Rattus norvegicus Forkhead box K2 (Foxk2)

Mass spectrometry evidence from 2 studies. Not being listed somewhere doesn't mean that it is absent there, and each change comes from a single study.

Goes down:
- 7-day myotubes vs undifferentiated myoblasts, in membrane-enriched fraction of rat L6 myoblast cell line differentiated into myotubes: 1.6× (n=3)

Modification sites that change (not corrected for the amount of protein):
- S235 phosphorylation (D3ZY28): hyperosmotic stress vs untreated, in differentiated rat L6 myotubes: 2.8× lower (n=3)
- S239 phosphorylation (D3ZY28): hyperosmotic stress vs untreated, in differentiated rat L6 myotubes: 3.6× lower (n=3)